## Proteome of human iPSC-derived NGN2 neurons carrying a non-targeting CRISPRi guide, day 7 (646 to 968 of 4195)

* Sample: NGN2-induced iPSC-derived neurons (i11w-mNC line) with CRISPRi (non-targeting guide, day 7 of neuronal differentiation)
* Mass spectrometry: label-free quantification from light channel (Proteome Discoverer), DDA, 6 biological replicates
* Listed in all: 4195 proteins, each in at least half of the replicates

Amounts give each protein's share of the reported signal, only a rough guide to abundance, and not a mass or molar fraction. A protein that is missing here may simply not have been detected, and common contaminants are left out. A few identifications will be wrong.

646. TP53I11 (Tumor protein p53-inducible protein 11) [0.029%]
647. RPS26 (Small ribosomal subunit protein eS26) [0.029%]
648. RO60 (RNA-binding protein RO60) [0.029%]
649. SUGP2 (SURP and G-patch domain-containing protein 2) [0.029%]
650. THRAP3 (Thyroid hormone receptor-associated protein 3) [0.029%]
651. AFDN (Afadin) [0.029%]
652. CAPZA2 (F-actin-capping protein subunit alpha-2) [0.029%]
653. DNM1 (Dynamin-1) [0.029%]
654. ETFB (Electron transfer flavoprotein subunit beta) [0.029%]
655. DNAJA2 (DnaJ homolog subfamily A member 2) [0.029%]
656. CDC42 (Cell division control protein 42 homolog) [0.028%]
657. ETFA (Electron transfer flavoprotein subunit alpha, mitochondrial) [0.028%]
658. ACACA (Acetyl-CoA carboxylase 1) [0.028%]
659. RBM8A (RNA-binding protein 8A) [0.028%]
660. CAPRIN1 (Caprin-1) [0.028%]
661. NME1 (Nucleoside diphosphate kinase A) [0.028%]
662. DDAH1 (N(G),N(G)-dimethylarginine dimethylaminohydrolase 1) [0.028%]
663. TRA2B (Transformer-2 protein homolog beta) [0.028%]
664. ACADM (Medium-chain specific acyl-CoA dehydrogenase, mitochondrial) [0.028%]
665. MCM6 (DNA replication licensing factor MCM6) [0.028%]
666. KHSRP (Far upstream element-binding protein 2) [0.028%]
667. CCAR2 (Cell cycle and apoptosis regulator protein 2) [0.028%]
668. SUGT1 (Protein SGT1 homolog) [0.028%]
669. AK1 (Adenylate kinase isoenzyme 1) [0.028%]
670. MECP2 (Methyl-CpG-binding protein 2) [0.028%]
671. ATP8A1 (Phospholipid-transporting ATPase IA) [0.028%]
672. ALDH6A1 (Methylmalonate-semialdehyde/malonate-semialdehyde dehydrogenase [acylating], mitochondrial) [0.028%]
673. EIF3E (Eukaryotic translation initiation factor 3 subunit E) [0.028%]
674. CXADR (Coxsackievirus and adenovirus receptor) [0.028%]
675. CORO7 (Coronin-7) [0.027%]
676. GPX1 (Glutathione peroxidase 1) [0.027%]
677. USO1 (General vesicular transport factor p115) [0.027%]
678. NDUFS2 (NADH dehydrogenase [ubiquinone] iron-sulfur protein 2, mitochondrial) [0.027%]
679. DECR1 (2,4-dienoyl-CoA reductase [(3E)-enoyl-CoA-producing], mitochondrial) [0.027%]
680. DBT (Lipoamide acyltransferase component of branched-chain alpha-keto acid dehydrogenase complex, mitochondrial) [0.027%]
681. KARS1 (Lysine--tRNA ligase) [0.027%]
682. SF3A3 (Splicing factor 3A subunit 3) [0.027%]
683. KALRN (Kalirin) [0.027%]
684. NOL11 (Nucleolar protein 11) [0.027%]
685. FUS (RNA-binding protein FUS) [0.027%]
686. SLK (STE20-like serine/threonine-protein kinase) [0.027%]
687. PSMA6 (Proteasome subunit alpha type-6) [0.027%]
688. CTBP2 (C-terminal-binding protein 2) [0.027%]
689. PSPC1 (Paraspeckle component 1) [0.027%]
690. ELAVL2 (ELAV-like protein 2) [0.027%]
691. RBBP4 (Histone-binding protein RBBP4) [0.027%]
692. SNRNP70 (U1 small nuclear ribonucleoprotein 70 kDa) [0.026%]
693. RANBP1 (Ran-specific GTPase-activating protein) [0.026%]
694. EDC4 (Enhancer of mRNA-decapping protein 4) [0.026%]
695. CHORDC1 (Cysteine and histidine-rich domain-containing protein 1) [0.026%]
696. IPO9 (Importin-9) [0.026%]
697. AP3B2 (AP-3 complex subunit beta-2) [0.026%]
698. MSH6 (DNA mismatch repair protein Msh6) [0.026%]
699. ATXN10 (Ataxin-10) [0.026%]
700. LSS (Lanosterol synthase) [0.026%]
701. AHSA1 (Activator of 90 kDa heat shock protein ATPase homolog 1) [0.026%]
702. NUDC (Nuclear migration protein nudC) [0.026%]
703. ACIN1 (Apoptotic chromatin condensation inducer in the nucleus) [0.026%]
704. COPS4 (COP9 signalosome complex subunit 4) [0.026%]
705. CARS1 (Cysteine--tRNA ligase, cytoplasmic) [0.026%]
706. BZW2 (eIF5-mimic protein 1) [0.026%]
707. CMAS (N-acylneuraminate cytidylyltransferase) [0.026%]
708. EPHX1 (Epoxide hydrolase 1) [0.026%]
709. RBM12 (RNA-binding protein 12) [0.026%]
710. ACTL6A (Actin-like protein 6A) [0.026%]
711. CNTFR (Ciliary neurotrophic factor receptor subunit alpha) [0.026%]
712. BCAT1 (Branched-chain-amino-acid aminotransferase, cytosolic) [0.026%]
713. SAFB (Scaffold attachment factor B1) [0.026%]
714. NUDT21 (Cleavage and polyadenylation specificity factor subunit 5) [0.026%]
715. PSAT1 (Phosphoserine aminotransferase) [0.026%]
716. RPL34 (Large ribosomal subunit protein eL34) [0.026%]
717. CTNND1 (Catenin delta-1) [0.026%]
718. ANP32B (Acidic leucine-rich nuclear phosphoprotein 32 family member B) [0.025%]
719. EIF3D (Eukaryotic translation initiation factor 3 subunit D) [0.025%]
720. TNKS1BP1 (182 kDa tankyrase-1-binding protein) [0.025%]
721. TRIM2 (Tripartite motif-containing protein 2) [0.025%]
722. BSG (Basigin) [0.025%]
723. EIF3F (Eukaryotic translation initiation factor 3 subunit F) [0.025%]
724. PTMA (Prothymosin alpha) [0.025%]
725. UPF1 (Regulator of nonsense transcripts 1) [0.025%]
726. EIF2S2 (Eukaryotic translation initiation factor 2 subunit 2) [0.025%]
727. NAP1L4 (Nucleosome assembly protein 1-like 4) [0.025%]
728. SLC25A13 (Electrogenic aspartate/glutamate antiporter SLC25A13, mitochondrial) [0.025%]
729. EIF3I (Eukaryotic translation initiation factor 3 subunit I) [0.025%]
730. RCN2 (Reticulocalbin-2) [0.025%]
731. BAZ1B (Tyrosine-protein kinase BAZ1B) [0.025%]
732. IMPA1 (Inositol monophosphatase 1) [0.025%]
733. HGS (Hepatocyte growth factor-regulated tyrosine kinase substrate) [0.025%]
734. SMC3 (Structural maintenance of chromosomes protein 3) [0.025%]
735. NAPB (Beta-soluble NSF attachment protein) [0.025%]
736. MPP2 (MAGUK p55 subfamily member 2) [0.024%]
737. ERP29 (Endoplasmic reticulum resident protein 29) [0.024%]
738. SVIL (Supervillin) [0.024%]
739. RSL1D1 (Ribosomal L1 domain-containing protein 1) [0.024%]
740. EEF1D (Elongation factor 1-delta) [0.024%]
741. PCYOX1 (Prenylcysteine oxidase 1) [0.024%]
742. TXN (Thioredoxin) [0.024%]
743. G3BP1 (Ras GTPase-activating protein-binding protein 1) [0.024%]
744. NFASC (Neurofascin) [0.024%]
745. PSMD14 (26S proteasome non-ATPase regulatory subunit 14) [0.024%]
746. NUP155 (Nuclear pore complex protein Nup155) [0.024%]
747. CSTB (Cystatin-B) [0.024%]
748. SULF2 (Extracellular sulfatase Sulf-2) [0.024%]
749. TPT1 (Translationally-controlled tumor protein) [0.024%]
750. SRRM2 (Serine/arginine repetitive matrix protein 2) [0.024%]
751. RANBP2 (E3 SUMO-protein ligase RanBP2) [0.024%]
752. DHX36 (ATP-dependent DNA/RNA helicase DHX36) [0.024%]
753. GNAS (Guanine nucleotide-binding protein G(s) subunit alpha isoforms XLas) [0.023%]
754. RCN1 (Reticulocalbin-1) [0.023%]
755. NCBP1 (Nuclear cap-binding protein subunit 1) [0.023%]
756. PSMD7 (26S proteasome non-ATPase regulatory subunit 7) [0.023%]
757. AASDHPPT (L-aminoadipate-semialdehyde dehydrogenase-phosphopantetheinyl transferase) [0.023%]
758. CDH2 (Cadherin-2) [0.023%]
759. LOC111146420 (Ian-tubulin beta-4B chain(gi5174735)_082714) [0.023%]
760. RTN3 (Reticulon-3) [0.023%]
761. NACA (Nascent polypeptide-associated complex subunit alpha) [0.023%]
762. TXLNA (Alpha-taxilin) [0.023%]
763. SEPTIN3 (Neuronal-specific septin-3) [0.023%]
764. RAB2A (Ras-related protein Rab-2A) [0.023%]
765. FDFT1 (Squalene synthase) [0.023%]
766. SART3 (Spliceosome associated factor 3, U4/U6 recycling protein) [0.023%]
767. AIFM1 (Apoptosis-inducing factor 1, mitochondrial) [0.023%]
768. RALA (Ras-related protein Ral-A) [0.023%]
769. CFL2 (Cofilin-2) [0.023%]
770. LIN28A (Protein lin-28 homolog A) [0.023%]
771. CORO2B (Coronin-2B) [0.023%]
772. VAPA (Vesicle-associated membrane protein-associated protein A) [0.023%]
773. MMS19 (MMS19 nucleotide excision repair protein homolog) [0.023%]
774. GRHPR (Glyoxylate reductase/hydroxypyruvate reductase) [0.023%]
775. RANGAP1 (Ran GTPase-activating protein 1) [0.023%]
776. CWC22 (Pre-mRNA-splicing factor CWC22 homolog) [0.023%]
777. RPL35 (Large ribosomal subunit protein uL29) [0.023%]
778. PLCG1 (1-phosphatidylinositol 4,5-bisphosphate phosphodiesterase gamma-1) [0.023%]
779. SKIC8 (Superkiller complex protein 8) [0.022%]
780. DBNL (Drebrin-like protein) [0.022%]
781. UGP2 (UTP--glucose-1-phosphate uridylyltransferase) [0.022%]
782. HSD17B12 (Very-long-chain 3-oxoacyl-CoA reductase) [0.022%]
783. COPS2 (COP9 signalosome complex subunit 2) [0.022%]
784. PSMA4 (Proteasome subunit alpha type-4) [0.022%]
785. CUL3 (Cullin-3) [0.022%]
786. TCERG1 (Transcription elongation regulator 1) [0.022%]
787. CDC5L (Cell division cycle 5-like protein) [0.022%]
788. NDUFV1 (NADH dehydrogenase [ubiquinone] flavoprotein 1, mitochondrial) [0.022%]
789. KIF21B (Kinesin-like protein KIF21B) [0.022%]
790. OSBPL8 (Oxysterol-binding protein-related protein 8) [0.022%]
791. BCAP31 (B-cell receptor-associated protein 31) [0.022%]
792. ACAT1 (Acetyl-CoA acetyltransferase, mitochondrial) [0.022%]
793. TRIO (Triple functional domain protein) [0.022%]
794. UBE2M (NEDD8-conjugating enzyme Ubc12) [0.022%]
795. KIF2A (Kinesin-like protein KIF2A) [0.022%]
796. SEPTIN5 (Septin-5) [0.022%]
797. SNX2 (Sorting nexin-2) [0.022%]
798. OGA (Protein O-GlcNAcase) [0.022%]
799. PSME3 (Proteasome activator complex subunit 3) [0.022%]
800. RPS12 (Small ribosomal subunit protein eS12) [0.022%]
801. IGSF3 (Immunoglobulin superfamily member 3) [0.022%]
802. TMED10 (Transmembrane emp24 domain-containing protein 10) [0.022%]
803. DDT (D-dopachrome decarboxylase) [0.021%]
804. PYGM (Glycogen phosphorylase, muscle form) [0.021%]
805. CTPS1 (CTP synthase 1) [0.021%]
806. ZNF512 (Zinc finger protein 512) [0.021%]
807. AKAP12 (A-kinase anchor protein 12) [0.021%]
808. ALDOC (Fructose-bisphosphate aldolase C) [0.021%]
809. HNRNPLL (Heterogeneous nuclear ribonucleoprotein L-like) [0.021%]
810. ERP44 (Endoplasmic reticulum resident protein 44) [0.021%]
811. FDPS (Farnesyl pyrophosphate synthase) [0.021%]
812. VCL (Vinculin) [0.021%]
813. ALDH4A1 (Delta-1-pyrroline-5-carboxylate dehydrogenase, mitochondrial) [0.021%]
814. ARCN1 (Coatomer subunit delta) [0.021%]
815. HDAC2 (Histone deacetylase 2) [0.021%]
816. PPME1 (Protein phosphatase methylesterase 1) [0.021%]
817. ATP6V1H (V-type proton ATPase subunit H) [0.021%]
818. SACM1L (Phosphatidylinositol-3-phosphatase SAC1) [0.021%]
819. IGF2R (Cation-independent mannose-6-phosphate receptor) [0.021%]
820. NT5DC2 (5'-nucleotidase domain-containing protein 2) [0.021%]
821. HSD17B4 (Peroxisomal multifunctional enzyme type 2) [0.021%]
822. NASP (Nuclear autoantigenic sperm protein) [0.021%]
823. LSM4 (U6 snRNA-associated Sm-like protein LSm4) [0.021%]
824. RAB6A (Ras-related protein Rab-6A) [0.021%]
825. NUP205 (Nuclear pore complex protein Nup205) [0.021%]
826. TXNL1 (Thioredoxin-like protein 1) [0.021%]
827. PTMS (Parathymosin) [0.021%]
828. PAFAH1B3 (Platelet-activating factor acetylhydrolase IB subunit alpha1) [0.021%]
829. NUP210 (Nuclear pore membrane glycoprotein 210) [0.021%]
830. ATP6V0A1 (V-type proton ATPase 116 kDa subunit a 1) [0.021%]
831. CLIC4 (Chloride intracellular channel protein 4) [0.02%]
832. RECQL (ATP-dependent DNA helicase Q1) [0.02%]
833. CTNNA2 (Catenin alpha-2) [0.02%]
834. PELP1 (Proline-, glutamic acid- and leucine-rich protein 1) [0.02%]
835. ECPAS (Proteasome adapter and scaffold protein ECM29) [0.02%]
836. PABPC1 (Polyadenylate-binding protein 1) [0.02%]
837. HTATSF1 (17S U2 SnRNP complex component HTATSF1) [0.02%]
838. PSMD4 (26S proteasome non-ATPase regulatory subunit 4) [0.02%]
839. TBL3 (Transducin beta-like protein 3) [0.02%]
840. PLAA (Phospholipase A-2-activating protein) [0.02%]
841. CTSC (Dipeptidyl peptidase 1) [0.02%]
842. ALDH18A1 (Delta-1-pyrroline-5-carboxylate synthase) [0.02%]
843. YKT6 (Synaptobrevin homolog YKT6) [0.02%]
844. UBE3A (Ubiquitin-protein ligase E3A) [0.02%]
845. CALU (Calumenin) [0.02%]
846. RPL37A (Large ribosomal subunit protein eL43) [0.02%]
847. RPS21 (Small ribosomal subunit protein eS21) [0.02%]
848. AFAP1 (Actin filament-associated protein 1) [0.02%]
849. KLHL42 (Kelch-like protein 42) [0.02%]
850. CUL5 (Cullin-5) [0.02%]
851. SYT1 (Synaptotagmin-1) [0.02%]
852. ARL3 (ADP-ribosylation factor-like protein 3) [0.02%]
853. CKMT1A (Creatine kinase U-type, mitochondrial) [0.02%]
854. GPHN (Gephyrin) [0.02%]
855. NCLN (BOS complex subunit NCLN) [0.02%]
856. IARS2 (Isoleucine--tRNA ligase, mitochondrial) [0.02%]
857. FUBP1 (Far upstream element-binding protein 1) [0.02%]
858. CLIP2 (CAP-Gly domain-containing linker protein 2) [0.02%]
859. MSI1 (RNA-binding protein Musashi homolog 1) [0.02%]
860. LBR (Delta(14)-sterol reductase LBR) [0.02%]
861. TBPL1 (TATA box-binding protein-like 1) [0.019%]
862. CORO1B (Coronin-1B) [0.019%]
863. NAGK (N-acetyl-D-glucosamine kinase) [0.019%]
864. GMIP (GEM-interacting protein) [0.019%]
865. HEATR1 (HEAT repeat-containing protein 1) [0.019%]
866. DTYMK (Thymidylate kinase) [0.019%]
867. PTPN1 (Tyrosine-protein phosphatase non-receptor type 1) [0.019%]
868. MAT2A (S-adenosylmethionine synthase isoform type-2) [0.019%]
869. RPS24 (Small ribosomal subunit protein eS24) [0.019%]
870. GNB2 (Guanine nucleotide-binding protein G(I)/G(S)/G(T) subunit beta-2) [0.019%]
871. TOMM40 (Mitochondrial import receptor subunit TOM40 homolog) [0.019%]
872. UBR4 (E3 ubiquitin-protein ligase UBR4) [0.019%]
873. OGT (UDP-N-acetylglucosamine--peptide N-acetylglucosaminyltransferase 110 kDa subunit) [0.019%]
874. OXCT1 (Succinyl-CoA:3-ketoacid coenzyme A transferase 1, mitochondrial) [0.019%]
875. ARPC3 (Actin-related protein 2/3 complex subunit 3) [0.019%]
876. PRKAR2A (cAMP-dependent protein kinase type II-alpha regulatory subunit) [0.019%]
877. EIF3M (Eukaryotic translation initiation factor 3 subunit M) [0.019%]
878. FRY (Protein furry homolog) [0.019%]
879. SEC63 (Translocation protein SEC63 homolog) [0.019%]
880. TIMM44 (Mitochondrial import inner membrane translocase subunit TIM44) [0.019%]
881. EHD1 (EH domain-containing protein 1) [0.019%]
882. LETM1 (Mitochondrial proton/calcium exchanger protein) [0.019%]
883. MICAL1 ([F-actin]-monooxygenase MICAL1) [0.019%]
884. ACAA2 (3-ketoacyl-CoA thiolase, mitochondrial) [0.019%]
885. GLS (Glutaminase kidney isoform, mitochondrial) [0.019%]
886. PLBD2 (Putative phospholipase B-like 2) [0.019%]
887. PRPF6 (Pre-mRNA-processing factor 6) [0.019%]
888. STOML2 (Stomatin-like protein 2, mitochondrial) [0.019%]
889. CDC42EP4 (Cdc42 effector protein 4) [0.019%]
890. COPG1 (Coatomer subunit gamma-1) [0.019%]
891. GDAP1 (Ganglioside-induced differentiation-associated protein 1) [0.019%]
892. PPP1R7 (Protein phosphatase 1 regulatory subunit 7) [0.019%]
893. BTBD17 (BTB/POZ domain-containing protein 17) [0.018%]
894. PCMT1 (Protein-L-isoaspartate(D-aspartate) O-methyltransferase) [0.018%]
895. EIF5 (Eukaryotic translation initiation factor 5) [0.018%]
896. COX4I1 (Cytochrome c oxidase subunit 4 isoform 1, mitochondrial) [0.018%]
897. DHX30 (ATP-dependent RNA helicase DHX30) [0.018%]
898. GNAZ (Guanine nucleotide-binding protein G(z) subunit alpha) [0.018%]
899. LANCL1 (Glutathione S-transferase LANCL1) [0.018%]
900. PPP1CA (Serine/threonine-protein phosphatase PP1-alpha catalytic subunit) [0.018%]
901. FARSA (Phenylalanine--tRNA ligase alpha subunit) [0.018%]
902. SMARCC1 (SWI/SNF complex subunit SMARCC1) [0.018%]
903. BCS1L (Mitochondrial chaperone BCS1) [0.018%]
904. KRT19 (Keratin, type I cytoskeletal 19) [0.018%]
905. APP (Amyloid-beta precursor protein) [0.018%]
906. NCKAP1 (Nck-associated protein 1) [0.018%]
907. QDPR (Dihydropteridine reductase) [0.018%]
908. SMU1 (WD40 repeat-containing protein SMU1) [0.018%]
909. ATP1B3 (Sodium/potassium-transporting ATPase subunit beta-3) [0.018%]
910. IRGQ (Immunity-related GTPase family Q protein) [0.018%]
911. NSDHL (Sterol-4-alpha-carboxylate 3-dehydrogenase, decarboxylating) [0.018%]
912. SNRPG (Small nuclear ribonucleoprotein G) [0.018%]
913. SHTN1 (Shootin-1) [0.018%]
914. GLDC (Glycine dehydrogenase (decarboxylating), mitochondrial) [0.018%]
915. IK (Protein Red) [0.018%]
916. HARS1 (Histidine--tRNA ligase, cytoplasmic) [0.018%]
917. PSMB6 (Proteasome subunit beta type-6) [0.018%]
918. UBE2O ((E3-independent) E2 ubiquitin-conjugating enzyme) [0.018%]
919. GPD2 (Glycerol-3-phosphate dehydrogenase, mitochondrial) [0.018%]
920. LUC7L2 (Putative RNA-binding protein Luc7-like 2) [0.018%]
921. SRSF9 (Serine/arginine-rich splicing factor 9) [0.018%]
922. FTO (Alpha-ketoglutarate-dependent dioxygenase FTO) [0.018%]
923. TMEM33 (Transmembrane protein 33) [0.018%]
924. SRSF10 (Serine/arginine-rich splicing factor 10) [0.018%]
925. CPE (Carboxypeptidase E) [0.018%]
926. RPL36AL (Ribosomal protein eL42-like) [0.018%]
927. PSMB4 (Proteasome subunit beta type-4) [0.018%]
928. SCUBE1 (Signal peptide, CUB and EGF-like domain-containing protein 1) [0.018%]
929. CARM1 (Histone-arginine methyltransferase CARM1) [0.018%]
930. SLIRP (SRA stem-loop-interacting RNA-binding protein, mitochondrial) [0.018%]
931. PABPC4 (Polyadenylate-binding protein 4) [0.018%]
932. ELMOD2 (ELMO domain-containing protein 2) [0.018%]
933. LMAN1 (Protein ERGIC-53) [0.018%]
934. ITGB1 (Integrin beta-1) [0.018%]
935. CCDC6 (Coiled-coil domain-containing protein 6) [0.018%]
936. P2RX3 (P2X purinoceptor 3) [0.017%]
937. CUL1 (Cullin-1) [0.017%]
938. SNU13 (NHP2-like protein 1) [0.017%]
939. EIF2A (Eukaryotic translation initiation factor 2A) [0.017%]
940. HAGH (Hydroxyacylglutathione hydrolase, mitochondrial) [0.017%]
941. EEF1A2 (Elongation factor 1-alpha 2) [0.017%]
942. DTD1 (D-aminoacyl-tRNA deacylase 1) [0.017%]
943. EIF5B (Eukaryotic translation initiation factor 5B) [0.017%]
944. PSMD8 (26S proteasome non-ATPase regulatory subunit 8) [0.017%]
945. RPL38 (Large ribosomal subunit protein eL38) [0.017%]
946. MLF2 (Myeloid leukemia factor 2) [0.017%]
947. CACNA2D1 (Voltage-dependent calcium channel subunit alpha-2/delta-1) [0.017%]
948. HDHD5 (Haloacid dehalogenase-like hydrolase domain-containing 5) [0.017%]
949. TMED7 (Transmembrane emp24 domain-containing protein 7) [0.017%]
950. DDX46 (Probable ATP-dependent RNA helicase DDX46) [0.017%]
951. SGTA (Small glutamine-rich tetratricopeptide repeat-containing protein alpha) [0.017%]
952. ARHGEF2 (Rho guanine nucleotide exchange factor 2) [0.017%]
953. HINT1 (Adenosine 5'-monophosphoramidase HINT1) [0.017%]
954. LIN7C (Protein lin-7 homolog C) [0.017%]
955. NCOA5 (Nuclear receptor coactivator 5) [0.017%]
956. UBA6 (Ubiquitin-like modifier-activating enzyme 6) [0.017%]
957. MCTS1 (Malignant T-cell-amplified sequence 1) [0.017%]
958. MAGOH (Protein mago nashi homolog) [0.017%]
959. COPS6 (COP9 signalosome complex subunit 6) [0.017%]
960. GLOD4 (Glyoxalase domain-containing protein 4) [0.017%]
961. NT5C2 (Cytosolic purine 5'-nucleotidase) [0.017%]
962. RPS15 (Small ribosomal subunit protein uS19) [0.017%]
963. GSK3B (Glycogen synthase kinase-3 beta) [0.017%]
964. NXF1 (Nuclear RNA export factor 1) [0.017%]
965. GLG1 (Golgi apparatus protein 1) [0.017%]
966. NOVA2 (RNA-binding protein Nova-2) [0.017%]
967. DNAJC8 (DnaJ homolog subfamily C member 8) [0.017%]
968. CBX3 (Chromobox protein homolog 3) [0.017%]